## Vaccenic acid

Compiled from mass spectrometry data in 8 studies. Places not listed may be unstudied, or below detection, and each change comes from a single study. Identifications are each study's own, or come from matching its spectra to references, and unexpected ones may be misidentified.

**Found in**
  blood serum (Homo sapiens) — 2 studies
  blood serum (Mus musculus) — 2 studies
  mother bulb (Corydalis yanhusuo) — 1 study
  son bulb (Corydalis yanhusuo) — 1 study
  muscle (Homo sapiens) — 1 study
  blood plasma (Homo sapiens) — 1 study
  red blood cells (Homo sapiens) — 1 study
  red blood cells (Homo sapiens with Babesia divergens) — 1 study
  cecal contents (Mus musculus) — 1 study
  cecal contents (Mus musculus with Tritrichomonas musculis) — 1 study
  cecum (Mus musculus) — 1 study
  cecum (Mus musculus with Tritrichomonas musculis) — 1 study
  blood serum (Mus musculus with Tritrichomonas musculis) — 1 study
  small intestine lumen (microbial community with Homo sapiens) — 1 study
  stool (microbial community with Homo sapiens) — 1 study

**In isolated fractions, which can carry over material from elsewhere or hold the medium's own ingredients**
  erythrocyte culture medium, culture medium (Homo sapiens) — 1 study
  erythrocyte culture medium, culture medium (Homo sapiens with Babesia divergens) — 1 study

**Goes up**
  serum of male student race-walking athletes; immediately after race walk vs before race walk: 3.8× (n=19)